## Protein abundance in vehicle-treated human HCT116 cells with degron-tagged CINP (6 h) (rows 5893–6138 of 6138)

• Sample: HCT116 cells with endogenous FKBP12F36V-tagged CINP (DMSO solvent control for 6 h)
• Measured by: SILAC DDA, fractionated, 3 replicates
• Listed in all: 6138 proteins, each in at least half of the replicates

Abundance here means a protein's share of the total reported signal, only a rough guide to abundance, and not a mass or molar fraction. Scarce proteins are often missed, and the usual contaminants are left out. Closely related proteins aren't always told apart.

| symbol | protein | abundance (ppm) | found in |
| --- | --- | --- | --- |
| SYK | Tyrosine-protein kinase SYK | 1.9 | 2/3 |
| USP25 | Ubiquitin carboxyl-terminal hydrolase 25 | 1.9 | 2/3 |
| CCNYL1 | Cyclin-Y-like protein 1 | 1.9 | 2/3 |
| RTL8A | Retrotransposon Gag-like protein 8A | 1.9 | 2/3 |
| SLC67A1 | Solute carrier family 67 member A1 | 1.9 | 2/3 |
| STX16 | Syntaxin-16 | 1.9 | 2/3 |
| CMTM6 | CKLF-like MARVEL transmembrane domain-containing protein 6 | 1.9 | 2/3 |
| GPR107 | Protein GPR107 | 1.9 | 3/3 |
| ARSA | Arylsulfatase A | 1.9 | 2/3 |
| KIF18B | Kinesin-like protein KIF18B | 1.9 | 2/3 |
| SLC25A52 | Mitochondrial nicotinamide adenine dinucleotide transporter SLC25A52 | 1.9 | 2/3 |
| MBD6 | Methyl-CpG-binding domain protein 6 | 1.9 | 2/3 |
| ERAP1 | Endoplasmic reticulum aminopeptidase 1 | 1.8 | 2/3 |
| CEP350 | Centrosome-associated protein 350 | 1.8 | 2/3 |
| TRIM59 | Tripartite motif-containing protein 59 | 1.8 | 2/3 |
| LIN7A | Protein lin-7 homolog A | 1.8 | 2/3 |
| SYNGR1 | Synaptogyrin-1 | 1.8 | 2/3 |
| ARL14EP | ARL14 effector protein | 1.8 | 2/3 |
| KCTD3 | BTB/POZ domain-containing protein KCTD3 | 1.8 | 2/3 |
| ANK1 | Ankyrin-1 | 1.8 | 2/3 |
| PMS1 | PMS1 protein homolog 1 | 1.8 | 2/3 |
| RBL1 | Retinoblastoma-like protein 1 | 1.8 | 2/3 |
| H2AX/H2AC1 | Histone H2AX | 1.8 | 2/3 |
| DIS3L | DIS3-like exonuclease 1 | 1.8 | 2/3 |
| ZNF581 | Zinc finger protein 581 | 1.8 | 2/3 |
| ASXL2 | Putative Polycomb group protein ASXL2 | 1.8 | 2/3 |
| MLLT3 | Protein AF-9 | 1.8 | 2/3 |
| ZCRB1 | Zinc finger CCHC-type and RNA-binding motif-containing protein 1 | 1.8 | 2/3 |
| ELL2 | RNA polymerase II elongation factor ELL2 | 1.8 | 2/3 |
| UGGT2 | UDP-glucose:glycoprotein glucosyltransferase 2 | 1.8 | 2/3 |
| AP1AR | AP-1 complex-associated regulatory protein | 1.8 | 2/3 |
| NARF | Nuclear prelamin A recognition factor | 1.8 | 3/3 |
| HLA-F | HLA class I histocompatibility antigen, alpha chain F | 1.8 | 2/3 |
| ZHX3 | Zinc fingers and homeoboxes protein 3 | 1.7 | 2/3 |
| SNAPC1 | snRNA-activating protein complex subunit 1 | 1.7 | 2/3 |
| STARD3 | StAR-related lipid transfer protein 3 | 1.7 | 2/3 |
| KNL1 | Outer kinetochore KNL1 complex subunit KNL1 | 1.7 | 2/3 |
| ALG6 | Dolichyl pyrophosphate Man9GlcNAc2 alpha-1,3-glucosyltransferase | 1.7 | 2/3 |
| PHYH | Phytanoyl-CoA dioxygenase, peroxisomal | 1.7 | 2/3 |
| FAM234A | Protein FAM234A | 1.7 | 2/3 |
| CYP4F22 | Ultra-long-chain fatty acid omega-hydroxylase | 1.7 | 2/3 |
| FBXW9 | F-box/WD repeat-containing protein 9 | 1.7 | 2/3 |
| WWC1 | Protein KIBRA | 1.7 | 2/3 |
| MSANTD7 | Myb/SANT-like DNA-binding domain-containing protein 7 | 1.7 | 2/3 |
| PLSCR1 | Phospholipid scramblase 1 | 1.7 | 2/3 |
| SNAPC2 | snRNA-activating protein complex subunit 2 | 1.7 | 2/3 |
| BRSK2/BRSK1 | Serine/threonine-protein kinase BRSK2 | 1.7 | 2/3 |
| R3HCC1L | Coiled-coil domain-containing protein R3HCC1L | 1.7 | 2/3 |
| TRIML2 | Probable E3 ubiquitin-protein ligase TRIML2 | 1.7 | 2/3 |
| MAP3K21 | Mitogen-activated protein kinase kinase kinase 21 | 1.7 | 2/3 |
| FAM204A | Protein FAM204A | 1.7 | 2/3 |
| LRRC8C | Volume-regulated anion channel subunit LRRC8C | 1.7 | 2/3 |
| DNMT3A | DNA (cytosine-5)-methyltransferase 3A | 1.7 | 2/3 |
| CHMP3 | Charged multivesicular body protein 3 | 1.7 | 2/3 |
| ULK3 | Serine/threonine-protein kinase ULK3 | 1.7 | 2/3 |
| CDT1 | DNA replication factor Cdt1 | 1.7 | 2/3 |
| NSD1 | Histone-lysine N-methyltransferase, H3 lysine-36 specific | 1.7 | 2/3 |
| GPANK1 | G patch domain and ankyrin repeat-containing protein 1 | 1.7 | 2/3 |
| GPSM1 | G-protein-signaling modulator 1 | 1.7 | 2/3 |
| PPT2 | Lysosomal thioesterase PPT2 | 1.6 | 2/3 |
| RGL3 | Ral guanine nucleotide dissociation stimulator-like 3 | 1.6 | 2/3 |
| SMURF1 | E3 ubiquitin-protein ligase SMURF1 | 1.6 | 2/3 |
| ARHGEF35 | Rho guanine nucleotide exchange factor 35 | 1.6 | 2/3 |
| DPY19L4 | Probable C-mannosyltransferase DPY19L4 | 1.6 | 2/3 |
| EDEM2 | ER degradation-enhancing alpha-mannosidase-like protein 2 | 1.6 | 2/3 |
| IVNS1ABP | Influenza virus NS1A-binding protein | 1.6 | 2/3 |
| BCL7C | B-cell CLL/lymphoma 7 protein family member C | 1.6 | 2/3 |
| ARL5B/ARL5A | ADP-ribosylation factor-like protein 5B | 1.6 | 2/3 |
| DBNDD1 | Dysbindin domain-containing protein 1 | 1.6 | 2/3 |
| SUPT3H | Transcription initiation protein SPT3 homolog | 1.6 | 2/3 |
| TOX2 | TOX high mobility group box family member 2 | 1.6 | 2/3 |
| NCOA2 | Nuclear receptor coactivator 2 | 1.6 | 2/3 |
| HDAC3 | Histone deacetylase 3 | 1.6 | 2/3 |
| KDM4D | Lysine-specific demethylase 4D | 1.6 | 2/3 |
| DXO | Decapping and exoribonuclease protein | 1.6 | 3/3 |
| MTERF1 | Transcription termination factor 1, mitochondrial | 1.6 | 2/3 |
| SLC35A3 | UDP-N-acetylglucosamine transporter | 1.6 | 2/3 |
| TTC9/TTC9B | Tetratricopeptide repeat protein 9A | 1.6 | 2/3 |
| ARHGEF3 | Rho guanine nucleotide exchange factor 3 | 1.5 | 2/3 |
| CEP250 | Centrosome-associated protein CEP250 | 1.5 | 2/3 |
| NME6 | Nucleoside diphosphate kinase 6 | 1.5 | 2/3 |
| SNAP47 | Synaptosomal-associated protein 47 | 1.5 | 2/3 |
| SYTL2 | Synaptotagmin-like protein 2 | 1.5 | 2/3 |
| TRPC4AP | Short transient receptor potential channel 4-associated protein | 1.5 | 2/3 |
| CENPQ | Centromere protein Q | 1.5 | 2/3 |
| ART5 | Ecto-ADP-ribosyltransferase 5 | 1.5 | 2/3 |
| LMBR1 | Limb region 1 protein homolog | 1.5 | 2/3 |
| DGKQ | Diacylglycerol kinase theta | 1.5 | 2/3 |
| UMAD1 | UBAP1-MVB12-associated (UMA)-domain containing protein 1 | 1.5 | 2/3 |
| RAD51AP1 | RAD51-associated protein 1 | 1.5 | 2/3 |
| RAB3IP | Rab-3A-interacting protein | 1.5 | 2/3 |
| TBL1X | F-box-like/WD repeat-containing protein TBL1X | 1.5 | 2/3 |
| JAKMIP3 | Janus kinase and microtubule-interacting protein 3 | 1.4 | 2/3 |
| SYNE1 | Nesprin-1 | 1.4 | 2/3 |
| SNX24 | Sorting nexin-24 | 1.4 | 3/3 |
| UNC13B | Protein unc-13 homolog B | 1.4 | 2/3 |
| CWF19L2 | CWF19-like protein 2 | 1.4 | 2/3 |
| NAGLU | Alpha-N-acetylglucosaminidase | 1.4 | 2/3 |
| HSPBAP1 | HSPB1-associated protein 1 | 1.4 | 2/3 |
| GALNT5 | Polypeptide N-acetylgalactosaminyltransferase 5 | 1.4 | 2/3 |
| LYSMD3 | LysM and putative peptidoglycan-binding domain-containing protein 3 | 1.4 | 2/3 |
| PXDN | Peroxidasin homolog | 1.4 | 2/3 |
| KDM5B | Lysine-specific demethylase 5B | 1.4 | 2/3 |
| WDR54 | WD repeat-containing protein 54 | 1.4 | 3/3 |
| NTSR1 | Neurotensin receptor type 1 | 1.3 | 2/3 |
| UBXN2B | UBX domain-containing protein 2B | 1.3 | 2/3 |
| PDRG1 | p53 and DNA damage-regulated protein 1 | 1.3 | 2/3 |
| LPIN2 | Phosphatidate phosphatase LPIN2 | 1.3 | 2/3 |
| TTL | Tubulin--tyrosine ligase | 1.3 | 2/3 |
| TGFB1 | Transforming growth factor beta-1 proprotein | 1.3 | 2/3 |
| TRDMT1 | tRNA (cytosine(38)-C(5))-methyltransferase | 1.3 | 2/3 |
| MKRN3 | E3 ubiquitin-protein ligase makorin-3 | 1.3 | 2/3 |
| ZBTB17 | Zinc finger and BTB domain-containing protein 17 | 1.3 | 2/3 |
| NTRK2 | BDNF/NT-3 growth factors receptor | 1.3 | 2/3 |
| EEIG2 | EEIG family member 2 | 1.3 | 2/3 |
| TSR2 | Pre-rRNA-processing protein TSR2 homolog | 1.3 | 2/3 |
| RNF170 | E3 ubiquitin-protein ligase RNF170 | 1.3 | 2/3 |
| RBM41 | RNA-binding protein 41 | 1.3 | 2/3 |
| KLK10 | Kallikrein-10 | 1.3 | 2/3 |
| TOP1MT | DNA topoisomerase I, mitochondrial | 1.2 | 2/3 |
| HEATR5A | HEAT repeat-containing protein 5A | 1.2 | 2/3 |
| FAIM | Fas apoptotic inhibitory molecule 1 | 1.2 | 2/3 |
| RUNX2 | Runt-related transcription factor 2 | 1.2 | 2/3 |
| EXPH5 | Exophilin-5 | 1.2 | 2/3 |
| RIC8B | Chaperone Ric-8B | 1.2 | 2/3 |
| MARF1 | Meiosis regulator and mRNA stability factor 1 | 1.2 | 2/3 |
| ANK2 | Ankyrin 2 | 1.2 | 2/3 |
| RCOR3 | REST corepressor 3 | 1.2 | 2/3 |
| ZNF462 | Zinc finger protein 462 | 1.2 | 2/3 |
| PXK | PX domain-containing protein kinase-like protein | 1.2 | 2/3 |
| DOCK4 | Dedicator of cytokinesis protein 4 | 1.2 | 2/3 |
| AGFG2 | Arf-GAP domain and FG repeat-containing protein 2 | 1.2 | 2/3 |
| ADGRE2 | Adhesion G protein-coupled receptor E2 | 1.2 | 2/3 |
| SELENOI | Ethanolaminephosphotransferase 1 | 1.2 | 2/3 |
| ANKRD49 | Ankyrin repeat domain-containing protein 49 | 1.2 | 2/3 |
| SLC25A28 | Mitoferrin-2 | 1.2 | 2/3 |
| CTSV | Cathepsin L2 | 1.2 | 2/3 |
| CHAC2 | Glutathione-specific gamma-glutamylcyclotransferase 2 | 1.2 | 2/3 |
| SASH1 | SAM and SH3 domain-containing protein 1 | 1.1 | 2/3 |
| BMAL1 | Basic helix-loop-helix ARNT-like protein 1 | 1.1 | 2/3 |
| THBS4 | Thrombospondin-4 | 1.1 | 2/3 |
| STK33 | Serine/threonine-protein kinase 33 | 1.1 | 2/3 |
| CDC42EP3 | Cdc42 effector protein 3 | 1.1 | 2/3 |
| SREBF2 | Sterol regulatory element-binding protein 2 | 1.1 | 2/3 |
| LPIN3 | Phosphatidate phosphatase LPIN3 | 1.1 | 2/3 |
| AP4B1 | AP-4 complex subunit beta-1 | 1.1 | 2/3 |
| SLC25A40 | Mitochondrial glutathione transporter SLC25A40 | 1.1 | 2/3 |
| IFNGR1 | Interferon gamma receptor 1 | 1.1 | 2/3 |
| C1orf226 | Uncharacterized protein C1orf226 | 1.1 | 2/3 |
| NFATC2 | Nuclear factor of activated T-cells, cytoplasmic 2 | 1.1 | 2/3 |
| IFT52 | Intraflagellar transport protein 52 homolog | 1.1 | 2/3 |
| NFIB | Nuclear factor 1 | 1.1 | 3/3 |
| SNX19 | Sorting nexin-19 | 1.1 | 2/3 |
| MBTPS2 | Membrane-bound transcription factor site-2 protease | 1.1 | 2/3 |
| ACYP2 | Acylphosphatase-2 | 1.1 | 2/3 |
| NEU3 | Sialidase-3 | 1 | 2/3 |
| REXO1 | RNA exonuclease 1 homolog | 1 | 2/3 |
| MGAT1 | Alpha-1,3-mannosyl-glycoprotein 2-beta-N-acetylglucosaminyltransferase | 1 | 2/3 |
| TUFT1 | Tuftelin | 1 | 2/3 |
| ADSS1 | Adenylosuccinate synthetase isozyme 1 | 1 | 2/3 |
| CASP9 | Caspase-9 | 1 | 2/3 |
| ZNF587/ZNF417 | Zinc finger protein 587 | 1 | 2/3 |
| ZNF444 | Zinc finger protein 444 | 0.99 | 2/3 |
| TNFAIP8 | Tumor necrosis factor alpha-induced protein 8 | 0.99 | 2/3 |
| POT1 | Protection of telomeres protein 1 | 0.98 | 2/3 |
| NUDT7 | Peroxisomal coenzyme A diphosphatase NUDT7 | 0.98 | 2/3 |
| CHSY1 | Chondroitin sulfate synthase 1 | 0.97 | 2/3 |
| TBC1D13 | TBC1 domain family member 13 | 0.97 | 2/3 |
| ENPP1 | Ectonucleotide pyrophosphatase/phosphodiesterase family member 1 | 0.95 | 2/3 |
| PTPDC1 | Protein tyrosine phosphatase domain-containing protein 1 | 0.94 | 2/3 |
| VCPKMT | Protein N-lysine methyltransferase METTL21D | 0.93 | 2/3 |
| WWP1 | NEDD4-like E3 ubiquitin-protein ligase WWP1 | 0.93 | 2/3 |
| SEPSECS | O-phosphoseryl-tRNA(Sec) selenium transferase | 0.93 | 2/3 |
| NRIP1 | Nuclear receptor-interacting protein 1 | 0.93 | 2/3 |
| RASSF1 | Ras association domain-containing protein 1 | 0.93 | 2/3 |
| PEX13 | Peroxisomal membrane protein PEX13 | 0.91 | 2/3 |
| ICE1 | Little elongation complex subunit 1 | 0.91 | 2/3 |
| TTC7A | Tetratricopeptide repeat protein 7A | 0.9 | 2/3 |
| GRAMD2B | GRAM domain-containing protein 2B | 0.9 | 2/3 |
| ZNF646 | Zinc finger protein 646 | 0.9 | 2/3 |
| MGAT4B | Alpha-1,3-mannosyl-glycoprotein 4-beta-N-acetylglucosaminyltransferase B | 0.9 | 2/3 |
| UPRT | Uracil phosphoribosyltransferase homolog | 0.88 | 2/3 |
| CDK10 | Cyclin-dependent kinase 10 | 0.87 | 2/3 |
| MYO10 | Unconventional myosin-X | 0.87 | 2/3 |
| RFX7 | DNA-binding protein RFX7 | 0.86 | 2/3 |
| MB21D2 | Nucleotidyltransferase MB21D2 | 0.86 | 2/3 |
| RNF141 | RING finger protein 141 | 0.86 | 2/3 |
| PRKAB1 | 5'-AMP-activated protein kinase subunit beta-1 | 0.86 | 2/3 |
| DMTN | Dematin | 0.84 | 2/3 |
| TTYH3 | Protein tweety homolog 3 | 0.84 | 2/3 |
| KSR1 | Kinase suppressor of Ras 1 | 0.84 | 2/3 |
| FBXL2 | F-box/LRR-repeat protein 2 | 0.83 | 2/3 |
| NFATC3 | Nuclear factor of activated T-cells, cytoplasmic 3 | 0.82 | 2/3 |
| KANK1 | KN motif and ankyrin repeat domain-containing protein 1 | 0.81 | 2/3 |
| KRIT1 | Krev interaction trapped protein 1 | 0.8 | 2/3 |
| NBEA | Neurobeachin | 0.8 | 2/3 |
| DTX3L | E3 ubiquitin-protein ligase DTX3L | 0.8 | 2/3 |
| DTL | Denticleless protein homolog | 0.79 | 2/3 |
| FANCA | Fanconi anemia group A protein | 0.79 | 2/3 |
| ZWILCH | Protein zwilch homolog | 0.78 | 2/3 |
| LRRC8D | Volume-regulated anion channel subunit LRRC8D | 0.77 | 2/3 |
| SHROOM1 | Protein Shroom1 | 0.77 | 2/3 |
| LRP8 | Low-density lipoprotein receptor-related protein 8 | 0.77 | 2/3 |
| TRIB3 | Tribbles homolog 3 | 0.77 | 2/3 |
| SPTA1 | Spectrin alpha chain, erythrocytic 1 | 0.77 | 2/3 |
| SFXN5 | Sideroflexin-5 | 0.73 | 2/3 |
| CEP128 | Centrosomal protein of 128 kDa | 0.72 | 2/3 |
| UBL3 | Ubiquitin-like protein 3 | 0.72 | 2/3 |
| NPTXR | Neuronal pentraxin receptor | 0.72 | 2/3 |
| FAM89B | Leucine repeat adapter protein 25 | 0.7 | 2/3 |
| BCDIN3D | RNA 5'-monophosphate methyltransferase | 0.69 | 2/3 |
| PPP2R3C | Serine/threonine-protein phosphatase 2A regulatory subunit B'' subunit gamma | 0.69 | 2/3 |
| RPP21 | Ribonuclease P protein subunit p21 | 0.64 | 2/3 |
| FIRRM | FIGNL1-interacting regulator of recombination and mitosis | 0.63 | 2/3 |
| PRF1 | Perforin-1 | 0.6 | 2/3 |
| SPOP | Speckle-type POZ protein | 0.59 | 2/3 |
| KCNN4 | Intermediate conductance calcium-activated potassium channel protein 4 | 0.59 | 2/3 |
| SGO1 | Shugoshin 1 | 0.58 | 2/3 |
| VIM | Vimentin | 0.57 | 2/3 |
| RNF166 | E3 ubiquitin-protein ligase RNF166 | 0.57 | 2/3 |
| GID4 | Glucose-induced degradation protein 4 homolog | 0.55 | 3/3 |
| CHML | Rab proteins geranylgeranyltransferase component A 2 | 0.55 | 2/3 |
| STC2 | Stanniocalcin-2 | 0.53 | 2/3 |
| MYBL2 | Myb-related protein B | 0.53 | 2/3 |
| MB | Myoglobin | 0.5 | 2/3 |
| KIF16B | Kinesin-like protein KIF16B | 0.5 | 2/3 |
| BMPR1A | Bone morphogenetic protein receptor type-1A | 0.5 | 2/3 |
| ABCC3 | ATP-binding cassette sub-family C member 3 | 0.49 | 2/3 |
| RAB36 | Ras-related protein Rab-36 | 0.47 | 2/3 |
| ZNF496 | Zinc finger protein 496 | 0.47 | 2/3 |
| COQ10B | Coenzyme Q-binding protein COQ10 homolog B, mitochondrial | 0.46 | 2/3 |
| SENP2 | Sentrin-specific protease 2 | 0.43 | 2/3 |
| NHS | Actin remodeling regulator NHS | 0.43 | 2/3 |
| PAQR4 | Progestin and adipoQ receptor family member 4 | 0.38 | 2/3 |
| SYNPO | Synaptopodin | 0.38 | 2/3 |
| LIMCH1 | LIM and calponin homology domains-containing protein 1 | 0.37 | 2/3 |
| ELK1 | ETS domain-containing protein Elk-1 | 0.36 | 2/3 |
| LZTS1 | Leucine zipper putative tumor suppressor 1 | 0.36 | 2/3 |
| VSNL1 | Visinin-like protein 1 | 0.29 | 2/3 |
| ZMAT2 | Zinc finger matrin-type protein 2 | 0.23 | 2/3 |
| ZNF205 | Transcriptional repressor RHIT | 0.23 | 2/3 |
| ARFGEF3 | Brefeldin A-inhibited guanine nucleotide-exchange protein 3 | 0.21 | 2/3 |
| TIGD1 | Tigger transposable element-derived protein 1 | 0.2 | 2/3 |
| RCBTB1 | RCC1 and BTB domain-containing protein 1 | 0.16 | 2/3 |
| IFT43 | Intraflagellar transport protein 43 homolog | 0.14 | 2/3 |
| CENPH | Centromere protein H | 0.14 | 2/3 |